**Chlorocebus sabaeus NAPRT, Nicotinate phosphoribosyltransferase**

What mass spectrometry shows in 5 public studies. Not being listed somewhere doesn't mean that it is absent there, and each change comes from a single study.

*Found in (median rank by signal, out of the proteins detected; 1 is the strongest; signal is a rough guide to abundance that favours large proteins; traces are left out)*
Vero E6 cells (Chlorocebus sabaeus with Severe acute respiratory syndrome coronavirus 2)  no. 1200 of 4300 (4 studies, 310 to 2400)
Vero E6 cells  no. 1700 of 5100 (2 studies, 1500 to 1900)
COS-7 cells  no. 5100 of 7900 (1 study)